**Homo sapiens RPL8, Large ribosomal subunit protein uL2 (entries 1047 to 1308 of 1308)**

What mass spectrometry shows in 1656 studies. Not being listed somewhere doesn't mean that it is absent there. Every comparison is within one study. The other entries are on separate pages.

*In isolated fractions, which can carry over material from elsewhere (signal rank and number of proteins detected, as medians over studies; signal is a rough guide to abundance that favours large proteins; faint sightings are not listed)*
HCT116 cells, cytoplasm | rank 350 of 3000 (2 studies, 130 to 580)
BV-173 cells, cell surface | rank 320 of 2500 (1 study)
U2OS cells, chromatin | rank 400 of 3600 (2 studies, 220 to 570)
SUP-B15 cells, cell surface | rank 320 of 2300 (1 study)
SH-SY5Y cells, extracellular neuromelanin-like granules | rank 290 of 1900 (1 study)
C-33 A cells, cytoplasm | rank 320 of 2300 (1 study)
SEM cells, cell surface | rank 330 of 2400 (1 study)
MOLM-14 cells, extracellular vesicles | rank 360 of 2800 (1 study)
MDS-L cells, nucleus | rank 340 of 2400 (1 study)
A549 cells, early endosomes (Homo sapiens with Influenza A virus) | rank 590 of 7400 (1 study)
HEK293T cells, mitochondria | rank 370 of 2800 (1 study)
TOM-1 cells, cell surface | rank 340 of 2300 (1 study)
lung adenocarcinoma cell lines, membranes | rank 330 of 2200 (1 study)
HCT116 cells, nucleoli | rank 220 of 970 (1 study)
pancreatic stellate cells, culture medium | rank 330 of 2100 (1 study)
HT-1197 cells, amyloid fraction | rank 280 of 1500 (1 study)
OMM2.5 cells, extracellular vesicles | rank 290 of 1600 (1 study)
HepaRG cells, culture medium | rank 190 of 640 (1 study)
skin, soluble ECM extract | rank 200 of 700 (1 study)
HCT116 cells, nucleus | rank 410 of 3100 (4 studies, 180 to 570)
K562 cells, mitochondria | rank 420 of 3100 (1 study)
HAP1 cells, nucleus | rank 380 of 2400 (1 study)
cancer-associated fibroblasts, culture medium | rank 490 of 4100 (1 study)
pancreatic cancer cell lines, culture medium | rank 500 of 4100 (1 study)
PC-3 cells, extracellular vesicles | rank 460 of 3600 (1 study)
placental mesenchymal stromal cells, extracellular vesicles | rank 230 of 880 (1 study)
REH cells, cell surface | rank 370 of 2300 (1 study)
RS4;11 cells, cell surface | rank 400 of 2600 (1 study)
RPE1 cells, chromatin | rank 540 of 4600 (1 study)
SiHa cells, cytoplasm | rank 370 of 2200 (1 study)
EBV B lymphoblastoid cells, cell surface | rank 420 of 2700 (1 study)
KOPN-8 cells, cell surface | rank 370 of 2100 (1 study)
fetal cortex cerebroids, cellular CHAPS-soluble fraction | rank 430 of 2700 (1 study)
Ewing sarcoma xenograft tumors, plasma membrane (Homo sapiens with Mus musculus) | rank 350 of 1800 (1 study)
lung cancer cell lines, culture medium | rank 530 of 4100 (1 study)
HEK293 cells, soluble fraction | rank 540 of 4300 (1 study)
IMR-90 cells, lysosomes | rank 300 of 1300 (1 study)
U2OS cells, SDS-insoluble fraction | rank 270 of 1000 (1 study)
PANC-1 cells, extracellular vesicles | rank 430 of 2500 (1 study)
liver, RIPA-insoluble fraction | rank 350 of 1600 (1 study)
circulating angiogenic cells, culture medium | rank 300 of 1100 (1 study)
T128 cells, cell surface | rank 470 of 2800 (1 study)
HUVEC, extracellular matrix deposit | rank 380 of 1700 (1 study)
brain microvascular endothelial cells, extracellular vesicles (Homo sapiens with Escherichia coli) | rank 320 of 1200 (1 study)
breast fibroblasts, extracellular vesicles | rank 320 of 1100 (1 study)
pancreatic stellate cells, cell surface | rank 390 of 1800 (1 study)
retinal pigment epithelium, mitochondria-enriched fraction | rank 600 of 4100 (1 study)
brain white matter, myelin | rank 640 of 4600 (1 study)
trophectoderm stem cells, cell surface | rank 300 of 1000 (1 study)
Expi293F cells, extracellular vesicles | rank 520 of 2900 (1 study)
HL-60 cells, SMA-resistant membranes | rank 370 of 1400 (1 study)
ascites, extracellular vesicles | rank 490 of 2400 (2 studies, 290 to 680)
MDA-MB-231 cells, culture medium | rank 550 of 3000 (1 study)
RPMI 8226 cells, cell surface | rank 550 of 2900 (2 studies, 450 to 640)
dermal fibroblasts, extracellular matrix | rank 380 of 1400 (1 study)
HEK293 cells, culture medium | rank 520 of 2500 (1 study)
fibroblasts, mitochondria | rank 510 of 2300 (1 study)
lung, extracellular vesicles | rank 450 of 1800 (1 study)
iPSC-derived astrocytes, extracellular vesicles | rank 640 of 3600 (1 study)
Huh7 cells, nucleus | rank 700 of 4200 (1 study)
fibroblasts, cytosol | rank 850 of 6100 (1 study)
A549 cells, late endosomes (Homo sapiens with Influenza A virus) | rank 940 of 7200 (1 study)
primary NK cells, extracellular vesicles | rank 470 of 1700 (1 study)
keratinocytes, integrin adhesion complexes | rank 430 of 1500 (1 study)
MDA-MB-231 cells, sheddome supernatant | rank 520 of 2100 (1 study)
myeloma plasma cells, cell surface | rank 520 of 2000 (1 study)
adipocytes, mitochondria | rank 520 of 2000 (1 study)
LNCaP cells, extracellular vesicles | rank 730 of 3800 (1 study)
liver, RIPA-soluble fraction | rank 560 of 2200 (1 study)
MCF7 cells, membrane and organelle fraction | rank 510 of 1800 (1 study)
fibroblasts, cytosol (Homo sapiens with Murine respirovirus) | rank 940 of 5900 (1 study)
fetal cortex cerebroids, insoluble extracellular matrix fraction | rank 610 of 2500 (1 study)
NCI-H358 cells in decellularized lung scaffold, extracellular matrix extract (Homo sapiens with Rattus norvegicus) | rank 670 of 3000 (1 study)
bronchial epithelial cells, mucus | rank 790 of 4000 (1 study)
K562 cells, NP-40-soluble fraction | rank 930 of 5400 (1 study)
Caco-2 cells, culture medium | rank 570 of 2000 (1 study)
Jurkat cells, nucleus | rank 560 of 1900 (1 study)
MCF10A cells, extracellular vesicles | rank 590 of 2100 (1 study)
SHEP21N cells, membranes | rank 750 of 3200 (1 study)
pancreatic cancer cell lines, cell surface | rank 790 of 3600 (1 study)
pancreatic ductal adenocarcinoma cells, secretome | rank 740 of 3100 (1 study)
nasal epithelial cells, mucus | rank 920 of 4000 (1 study)
spinal cord, synaptoneurosomes | rank 1100 of 5500 (1 study)
HBEC34-KT cells, culture medium | rank 1100 of 5000 (1 study)
SH-SY5Y cells, mitochondria | rank 850 of 3000 (1 study)
angular gyrus, Sarkosyl-soluble fraction | rank 1000 of 4000 (1 study)
SW480 cells, culture medium | rank 1300 of 5100 (1 study)
PC-3 cells, membranes | rank 1400 of 4600 (1 study)
angular gyrus, sarkosyl-insoluble fraction | rank 1900 of 7500 (1 study)
IMR-90 cells, soluble fraction | rank 2000 of 7100 (1 study)

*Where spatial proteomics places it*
ribosome | Flp-In 293 cells, U2OS cells, SGBS adipocytes, THP-1 cells, iNeurons, CFBE41o- cells

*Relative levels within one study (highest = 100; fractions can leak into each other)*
hepatocytes 100, hepatic stellate cells 74, liver sinusoidal endothelial cells 66, Kupffer cells 42
cerebral cortex 100, medial ganglionic eminence 90, cerebellar white matter 75, striatum 63, down to subplate 45
PNT2 cells membranes 100, SK-BR-3 cells membranes 40, Caco-2 cells membranes 33
pelvis 100, vertebra 49, skull 29
MIA PaCa-2 cells 100, HPAC cells 71, Panc 10.05 cells 70, AsPC-1 cells 64, down to SW1990 cells 25
pancreatic stellate cells 100, PANC-1 cells 10, PANC-1 and stellate cell co-culture 10
pancreatic stellate cells 100, PANC-1 cells 31, PANC-1 and stellate cell co-culture 27
bone marrow reticulocytes 100
gastric tumor tissue immune cells 100, gastric tumor tissue 56, gastric tumor stroma 48
fractions of neural stem cells: cytosol 100, whole 94, nucleus 32
fractions of HEK293T cells: microsomes 100, whole 18, REEP5-positive ER membrane vesicles 13
fractions of HEK293T cells: microsomes 100, SEC61b-positive ER membrane vesicles 14, whole 11
fractions of MDA-MB-231 cells: blebbisomes 100, large extracellular vesicles 48, small extracellular vesicles 43, motile vesicles 26

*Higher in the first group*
PeS-9 (4 µM, 48 h) vs DMSO vehicle — human 22Rv1 prostate cancer cells — 1.6x (n=3)
vemurafenib (24 h) vs untreated — human A375 melanoma cells — 2x (n=3)
EBV infection (4 days) vs uninfected — primary B cells isolated from human peripheral blood and cultured — 1.5x (n=3)
EBV infection (7 days) vs uninfected — primary B cells isolated from human peripheral blood and cultured — 1.4x (n=3)
EBV infection (14 days) vs uninfected — primary B cells isolated from human peripheral blood and cultured — 1.4x (n=3)
RS-35d (20 µM, 24 h) vs DMSO vehicle — human BxPC-3 pancreatic ductal adenocarcinoma cells — 1.8x (n=3)
48 h after BCR stimulation vs before stimulation — primary chronic lymphocytic leukemia B cells from peripheral blood of patients, cultured ex vivo — 3.8x (n=6)
96 h after BCR stimulation vs before stimulation — primary chronic lymphocytic leukemia B cells from peripheral blood of patients, cultured ex vivo — 5.4x (n=6)
AIFM1 knockout vs wild type — AIFM1 complex size-exclusion fractions (100-200 kDa) of lysates from human HEK293T cells — quantified only in AIFM1 KO (n=4)
cysteine-free medium vs complete medium (24 h) — human HEK293T cells — 1.5x (n=4)
HNF4A DNA-binding domain deletion vs wild type, at day 16 — immature hepatocytes (day 16 of differentiation) derived from human embryonic stem cells — 2.2x (n=4)
50 µM mitragynine (24 h) vs DMSO vehicle — human HT-29 colorectal adenocarcinoma cells — 1.8x (n=5)
MERS-CoV infection (24 h) vs mock — human Huh7 hepatoma cells — 1.8x (n=3)
aneurysm tissue without thrombus vs control aorta — infrarenal abdominal aorta tissue from human adults — 1.7x (n=5)
JC polyomavirus infection (day 14) vs mock infection — small extracellular vesicles from the supernatant of human iPSC-derived astrocytes — 1.8x (n=4)
JC polyomavirus infection (day 21) vs mock infection — small extracellular vesicles from the supernatant of human iPSC-derived astrocytes — 2x (n=4)
day 1 vs day 0 of doxycycline-induced NGN3 differentiation — human NGN3-inducible iPSC-derived neurons (NGN3m line) differentiated in culture — 1.5x (n=3)
heat shock (1 h recovery) vs mock shock — NP-40-soluble proteins of human K562 cells — 1.3x (n=3)
heat shock (2 h recovery) vs mock shock — NP-40-soluble proteins of human K562 cells — 1.5x (n=3)
diabetic kidney disease vs non-diseased kidney — formalin-fixed paraffin-embedded kidney explant tissue from humans — 2x (n=5)
hepatocellular carcinoma vs intrahepatic cholangiocarcinoma on normal liver — fresh-frozen tumour tissue from patients with liver or bile duct cancers — 2.4x (n=6)
formalin-fixed paraffin-embedded vs fresh frozen preservation — WHO grade I meningioma tumour tissue from patients — 3.8x (n=8)
wild-type COX4I1 cDNA vs empty vector — mitochondria isolated from COX4I1-knockout human MOLM-13 leukemia cells — 1.4x (n=3)
cisplatin-induced drug-resistant cells vs parental — single human PC3 prostate cancer cells — 1.7x (n=72)
12 h after enzymatic dissociation vs undissociated monolayer — human induced pluripotent stem cell-derived retinal pigment epithelium monolayers — 1.3x (n=3)
48 h after enzymatic dissociation vs undissociated monolayer — human induced pluripotent stem cell-derived retinal pigment epithelium monolayers — 1.6x (n=3)
ST8Sia2 siRNA silencing vs transfection reagent alone, both infected with T. cruzi — human SH-SY5Y neuroblastoma cells infected with Trypanosoma cruzi — 1.7x (n=3)
leiomyosarcoma vs undifferentiated pleomorphic sarcoma — formalin-fixed paraffin-embedded soft tissue sarcoma tumours from patients — 1.6x (n=10)

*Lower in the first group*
actinomycin D + nutlin-3a vs untreated — human A549 lung carcinoma cells (lysate) — 1.5x (n=3)
term vs second trimester gestation — extracellular vesicles isolated from human amniotic fluid — 2.9x (n=6)
HIV-1 and SARS-CoV-2 co-infection vs mock — primary human brain astrocytes cultured from healthy cortical tissue — 1.4x (n=3)
24 h after induction vs uninduced, both DMSO vehicle — chromatin fraction of human BLaER1 cells — 1.5x (n=3)
prototypic OROV BeAn infection vs mock — brain organoids derived from human induced pluripotent stem cells — 2.8x (n=3)
novel reassortant OROV infection vs mock — brain organoids derived from human induced pluripotent stem cells — 2.3x (n=3)
BT-549 triple-negative breast cancer cells vs non-tumorigenic MCF-10A cells — human BT-549 breast cancer cells vs human MCF-10A breast epithelial cells — 1.5x (n=9)
TWS119 (7 µmol/L) vs DMSO — chronically stimulated human primary CD8+ T cells expanded in culture — 4.1x (n=3)
day 43 vs day 0 of differentiation — human cerebral organoids derived from stem cells — 1.8x (n=4)
day 70 vs day 0 of differentiation — human cerebral organoids derived from stem cells — 2.4x (n=4)
day 120 vs day 0 of differentiation — human cerebral organoids derived from stem cells — 2.2x (n=4)
FBL knockdown vs scrambled control, 96 h — cultured human cells — 1.4x (n=3)
14 days of differentiation (PBS) vs undifferentiated — human neural stem cells differentiated in culture for 14 days vs human neural stem cells in culture — 1.6x (n=3)
30 days of differentiation vs undifferentiated stem cells — human neocortex-derived neuroepithelial stem cell cultures — 1.8x (n=3)
60 days of differentiation vs undifferentiated stem cells — human neocortex-derived neuroepithelial stem cell cultures — 1.6x (n=3)
90 days of differentiation vs undifferentiated stem cells — human neocortex-derived neuroepithelial stem cell cultures — 1.7x (n=3)
embryoid body differentiation vs undifferentiated stem cells — embryoid bodies differentiated from human H9 embryonic stem cells vs human H9 embryonic stem cells — 1.3x (n=3)
Barrett's esophagus vs normal esophagus — esophageal biopsies from humans — 1.7x (n=5)
neoplastic parenchyma vs histologically healthy acinar parenchyma — microdissected parenchymal regions of pancreas from pancreatic ductal adenocarcinoma patients — 1.8x (n=9)
5 µM FRB44 vs untreated — patient-derived GNS166 glioma stem cells cultured as adherent neural stem cell cultures — 1.6x (n=4)
heat shock vs control — crude chromatin fraction of human HEK293 cells — 1.9x (n=3)
chronic heat stress 39 °C for 4 days vs 37 °C, Hsp90α knockout — human HEK293T cells — 1.5x (n=3)
LYSET knockout vs wild type — lysosomes purified from human HEK293T cells — 1.9x (n=3)
14 days on 2D polystyrene vs day 0 — CD34-positive hematopoietic stem cells from mobilized peripheral blood of healthy donors, expanded in vitro — 1.7x (n=4)
day 12 of hepatogenic differentiation vs day 0 undifferentiated — human induced pluripotent stem cells undergoing hepatogenic differentiation — 1.9x (n=4)
day 12 of HC3X differentiation vs day 0 undifferentiated — human induced pluripotent stem cells undergoing hepatogenic differentiation — 1.9x (n=4)
day 20 of HC3X differentiation vs day 0 undifferentiated — human induced pluripotent stem cells undergoing hepatogenic differentiation — 2x (n=4)
serum-free substitute vs fetal bovine serum at seeding, 3 weeks culture — 3D spheroids of primary human hepatocytes — 1.5x (n=4)
Torin2 (24 h) vs DMSO — human HMC3 microglial cells — 1.6x (n=3)
LYN knockout vs wild type — secreted proteins in serum-free conditioned medium of human HS-5 bone marrow stromal cells — quantified only in LYN WT (n=3)
ionizing radiation-induced senescence vs proliferating cells — human hTERT RPE-1 retinal pigment epithelial cells — 1.7x (n=4)
poliovirus (3 h) vs mock — polysomes isolated from human Huh7 cells — 2.4x (n=3)
10 mM FAC with copper vs 10 mM FAC alone — human Huh7 hepatoma cells — 1.5x (n=4)
day 7 vs day 0 of differentiation — human imBMEP-A immortalized bone marrow erythroid progenitor cells — 1.7x (n=8)
induced hepatocytes vs iPSCs, both control — induced hepatocytes differentiated from human iPSCs in culture vs human induced pluripotent stem cells — 1.6x (n=5)
Ngn2-induced neurons (18 days) vs hiPSCs — human hiPSC-derived Ngn2-induced neurons vs human hiPSCs — 2.9x (n=2)
9 days of differentiation vs undifferentiated iPSCs — human iPSC-derived NGN2-induced glial-free excitatory neurons (igNeurons) differentiated from iPSCs — 5.5x (n=3)
day 40 neurons vs undifferentiated iPSCs — human iPSC-derived NGN2-induced glial-free excitatory neurons (igNeurons) differentiated from iPSCs — 6.4x (n=3)
day 7 of neuronal induction vs undifferentiated iPSCs — human iPSC-derived cells carrying doxycycline-inducible NGN2, cultured feeder-free — 1.9x (n=3)
day 14 of neuronal induction vs undifferentiated iPSCs — human iPSC-derived cells carrying doxycycline-inducible NGN2, cultured feeder-free — 1.9x (n=3)
day 60 vs day 5 of maturation, wild type — human iPSC-derived cardiomyocytes — 1.6x (n=3)
day 17 of differentiation vs day 0 — human induced pluripotent stem cells differentiated into keratinocytes in culture — 1.6x (n=5)
day 28 of neuronal differentiation vs undifferentiated iPSCs — human KOLF2.1J iPSCs differentiated into neurons in culture — 1.5x (n=5)
ATP6V1E1 knockdown vs non-targeting control — lysosomes isolated by Lyso-IP from human K562 CRISPRi cells (total lysosomal extract) — 1.3x (n=3)
differentiation day 1 (24 h) vs proliferating myoblasts (day -1) — immortalized human KM155C25 skeletal muscle satellite cells — 1.4x (n=3)
differentiation day 2 (48 h) vs proliferating myoblasts (day -1) — immortalized human KM155C25 skeletal muscle satellite cells — 1.4x (n=3)
differentiation day 3 (72 h) vs proliferating myoblasts (day -1) — immortalized human KM155C25 skeletal muscle satellite cells — 1.8x (n=3)
differentiation day 4 (96 h) vs proliferating myoblasts (day -1) — immortalized human KM155C25 skeletal muscle satellite cells — 2x (n=3)
lymphocyte-rich hepatocellular carcinoma vs adjacent normal tissue — formalin-fixed paraffin-embedded liver tissue from patients with hepatocellular carcinoma — 1.8x (n=13)
day 15 of differentiation vs day 0, wild type — human LUHMES cells differentiated towards neurons in culture — 2.4x (n=3)
palbociclib (7 days) vs DMSO, in serum-containing medium — human MDA-MB-231 breast cancer cells — 1.6x (n=2)
palbociclib (7 days) vs DMSO — serum-free culture medium of human MDA-MB-231 breast cancer cells — 1.7x (n=3)
MDA-MB-231 triple-negative breast cancer cells vs non-tumorigenic MCF-10A cells — human MDA-MB-231 breast cancer cells vs human MCF-10A breast epithelial cells — 1.6x (n=9)
100 nM crenolanib vs DMSO control — extracellular vesicles secreted by human MOLM-14 acute myeloid leukemia cells — 2x (n=3)
10 nM crenolanib plus 50 nM HPI-1 vs DMSO control — extracellular vesicles secreted by human MOLM-14 acute myeloid leukemia cells — 1.7x (n=3)
differentiation time point 10 vs time point 1 — human iPSC-derived patterned motor neurons — 2.3x (n=2)
TGFb1 (20 ng/ml, 5 h) vs untreated, both with control siRNA — conditioned medium of immortalized Duchenne muscular dystrophy human myotubes — 2.9x (n=3)
ONECUT2 induction with doxycycline vs uninduced — human NCI-H510 small cell lung cancer cells with doxycycline-inducible ONECUT2 — 1.5x (n=4)
day 21 neural stem cells vs day 0 iPSCs — 3D neural stem cell spheroids derived from human SBAD2 iPSCs by neural induction vs human SBAD2 induced pluripotent stem cells — 3.9x (n=5)
BCL2 inhibitor (72 h) vs DMSO — human high-grade serous ovarian cancer cells — 1.7x (n=3)
acinar cell carcinoma vs normal — formalin-fixed paraffin-embedded pancreas tissue from people — 1.9x (n=9)
pancreatic ductal adenocarcinoma vs normal — formalin-fixed paraffin-embedded pancreas tissue from people — 2.7x (n=9)
500 nM brequinar (7 days) vs DMSO — human PaTu-8902 pancreatic cancer cells — 1.7x (n=3)
5 uM brequinar (7 days) vs DMSO — human PaTu-8902 pancreatic cancer cells — 2.3x (n=3)
5 uM brequinar (24 h) vs DMSO — human PaTu-8988T pancreatic cancer cells — 1.6x (n=3)
day 8 vs day 0 of neuronal induction, 2D culture — human ReNcell neural stem cells differentiated into neurons — 1.5x (n=2)
day 18 vs day 0 of neuronal induction, 2D culture — human ReNcell neural stem cells differentiated into neurons — 1.6x (n=2)
day 18 vs day 0 of neuronal induction, 3D culture — human ReNcell neural stem cells differentiated into neurons — 1.5x (n=2)
differentiated vs undifferentiated, wild type — human SH-SY5Y neuroblastoma cells — 1.5x (n=3)
retinoic acid in 10% FBS for 6 days vs undifferentiated — human SH-SY5Y neuroblastoma cells — 2x (n=3)
retinoic acid then retinoic acid plus TPA in 10% FBS for 6 days vs undifferentiated — human SH-SY5Y neuroblastoma cells — 2.2x (n=3)
retinoic acid in 3% FBS for 6 days vs undifferentiated — human SH-SY5Y neuroblastoma cells — 2x (n=3)
retinoic acid then retinoic acid plus TPA in 3% FBS for 6 days vs undifferentiated — human SH-SY5Y neuroblastoma cells — 1.8x (n=3)
2 days after wounding vs 1 day after wounding — full-thickness skin biopsies from leg wounds of healthy older adults — 1.7x (n=14)
periprosthetic joint infection vs non-infectious arthroplasty failure — sonicate fluid from arthroplasty components removed at revision surgery from people — 3x (n=24)
postoperative leakage vs no leakage, day 3 after surgery — postoperative abdominal drain fluid from patients after pancreatic surgery — 1.9x (n=14)
oxaliplatin vs untreated, both with scramble siRNA — human SW620 colorectal cancer cells — 3.9x (n=3)
oxaliplatin vs untreated, both with OGT knockdown — human SW620 colorectal cancer cells — 4.4x (n=3)
Sertoli cell only syndrome vs obstructive azoospermia with normal spermatogenesis — formalin-fixed paraffin-embedded testis biopsies from men with azoospermia — 1.5x (n=9)
TNF plus cycloheximide (24 h) vs before treatment — culture supernatant of human THP-1 cells — 1.7x (n=4)
TNF plus Smac mimetic plus IDN-6556 (3 h) vs untreated — culture supernatant of human U937 cells — 2x (n=4)
IDN-6556 added to TNF plus Smac mimetic (3 h) — culture supernatant of human U937 cells — 1.8x (n=4)
TNF plus Smac mimetic plus IDN-6556 (7 h) vs untreated — culture supernatant of human U937 cells — 2.1x (n=4)
IDN-6556 added to TNF plus Smac mimetic (7 h) — culture supernatant of human U937 cells — 1.8x (n=4)
DON vs untreated — human U937 promonocytic cells — 1.4x (n=3)
DON plus prostratin vs untreated — human U937 promonocytic cells — 1.4x (n=3)
reconditioning with whole blood vs decellularized — tissue-engineered human veins — 1.5x (n=15)

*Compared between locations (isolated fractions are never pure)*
late vs early endosomes, infected without amphotericin B — Homo sapiens A549 cells — 1.6x lower (n=3)
P1 subpopulation vs unfractionated bulk sEVs — Homo sapiens cardiac progenitor cells extracellular vesicles — 1.9x lower (n=4)
nucleus vs cytosol, resting cells — Homo sapiens CD4+ T cells — 2.1x lower (n=3)
membrane/organelle fraction vs cytosol, resting cells — Homo sapiens CD4+ T cells — 1.7x lower (n=3)
nucleus vs cytoplasm in mock-infected cells — Homo sapiens cultured cells — 1.6x higher (n=4)
cultured fibroblasts vs cultured keratinocytes — Homo sapiens — 2.6x higher (n=5)
exomeres vs extracellular vesicle pellet, 2D culture — conditioned medium of human DiFi colorectal cancer cells — 10x lower (n=3)
supermeres vs extracellular vesicle pellet, 2D culture — conditioned medium of human DiFi colorectal cancer cells — quantified only in EV pellet 2D (n=3)
exomeres vs extracellular vesicle pellet, 3D culture — conditioned medium of human DiFi colorectal cancer cells — quantified only in EV pellet 3D (n=3)
supermeres vs extracellular vesicle pellet, 3D culture — conditioned medium of human DiFi colorectal cancer cells — quantified only in EV pellet 3D (n=3)
FOXJ1-positive vs FOXJ1-negative epithelium — laser-microdissected epithelial cells from human fallopian tube lesions and high-grade serous carcinoma — 1.5x lower (n=25)
fibroblasts vs iPSCs — Homo sapiens — 1.3x lower (n=3)
nuclear vs cytoplasmic fraction, mock-infected — Homo sapiens foreskin fibroblasts — 1.7x lower (n=3)
nuclear fraction vs cytoplasmic fraction — Homo sapiens HEK293F cells — 1.8x lower (n=4)
microsomes vs cell lysate — human HEK293T cells expressing cleavable epitope-tagged REEP5 — 5.2x higher (n=3)
microsomes vs cell lysate — human HEK293T cells expressing cleavable epitope-tagged SEC61b — 8.5x higher (n=3)
low-density vs normal-density neutrophils, both from G-CSF-treated donors — Homo sapiens — 5x higher (n=6)
low-density vs normal-density neutrophils, both after surgery — Homo sapiens — 4.8x higher (n=4)
MCF-7 vs HEK293 cells — Homo sapiens — 1.6x lower (n=3)
MoVes vs small EVs — extracellular vesicles from human MDA-MB-231 breast cancer cells — 1.6x lower (n=3)
extracellular vesicle fraction vs soluble factor fraction — serum-free conditioned medium of human MRC5 lung fibroblasts — 3.5x higher (n=5)
nucleus vs whole cell input — human neural stem cells — 2.9x lower (n=4)
nucleus vs cytosol — human neural stem cells — 3.1x lower (n=4)
islets vs exocrine tissue, non-pregnant — Homo sapiens — 2.3x lower (n=6)
stroma vs tumor epithelium — Homo sapiens — 1.8x lower (n=15)
PC3 vs 22RV1 cells, both vehicle controls in full medium — Homo sapiens — 2.5x higher (n=2)
large EVs vs small EVs, both from non-demented controls — Homo sapiens prefrontal cortex — quantified only in control small EVs (n=3, technical repeats)
SCC-25 cells vs HSC-6 cells — Homo sapiens — 1.5x higher (n=3)
skull vs pelvis — Homo sapiens — 3.2x lower (n=15)
skull vs vertebra — Homo sapiens — 1.6x lower (n=15)
spinal cord vs cerebral cortex — formalin-fixed paraffin-embedded mid-gestation human fetal brain tissue (14-16 gestational weeks) — 1.8x lower (n=6)
small extracellular vesicles vs cell lysate — human SW480 colorectal cancer cells — 4.7x lower (n=3)
large extracellular vesicles vs cell lysate — human SW480 colorectal cancer cells — 6.5x lower (n=3)
small extracellular vesicles vs cell lysate — human SW620 colorectal cancer cells — 60x lower (n=3)
large extracellular vesicles vs cell lysate — human SW620 colorectal cancer cells — 8.9x lower (n=3)

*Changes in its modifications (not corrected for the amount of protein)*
K144 acetylation (P62917): HDAC3 knockout with catalytically inactive HDAC3 vs wild type — human HAP1 cells — 1.4x lower (n=3)
K42 acetylation (P62917): HDAC3 knockout with catalytically inactive HDAC3 vs wild type — human HAP1 cells — 1.4x lower (n=3)
K46 ubiquitination (GlyGly-Lys) (P62917): SARS-CoV-2 infection (24 h) vs mock — human A549-ACE2 cells — 2.6x lower (n=4)
S14 phosphorylation (P62917): USP7 inhibitor (4 h) vs untreated — human retinal pigment epithelial cells — 2.3x higher (n=2)
S14 phosphorylation (P62917): TNF plus Smac mimetic plus IDN-6556 vs TNF plus Smac mimetic (3 h) — human U937 cells (control clones) — 4.2x lower (n=7)
T249 and/or T251 phosphorylation (P62917): monkeypox virus infection (24 h) vs mock — human foreskin fibroblast HFF-1 cells — quantified only in MPXV 24 h (n=5)
Y133 tyrosine phosphorylation (P62917): CSK inhibitor (120 min) vs DMSO — human DOHH2 B-cell lymphoma cells — 1.8x lower (n=3)
Y133 phosphotyrosine (P62917): ETC-159 (56 h) vs vehicle — orthotopic xenograft tumours of human HPAF-II pancreatic cancer cells in NSG mice — 1.9x lower (n=5)